Title: SM 18:1;O2/22:4

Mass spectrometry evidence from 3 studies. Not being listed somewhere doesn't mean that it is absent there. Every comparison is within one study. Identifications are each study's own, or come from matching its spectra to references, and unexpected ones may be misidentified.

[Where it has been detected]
• blood serum (Mus musculus) — 1 study
• spleen (Myotis lucifugus) — 1 study
• spleen (Myotis lucifugus with Pseudogymnoascus destructans) — 1 study
• white adipose tissue (Myotis lucifugus) — 1 study

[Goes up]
• serum of adult male C57BL/6 mice; high-fat diet vs chow diet, both with plain water: 3-fold (n=11)

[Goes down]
• serum of adult male C57BL/6 mice; deoxycholic acid in drinking water vs plain water, both on chow diet: 2-fold (n=11)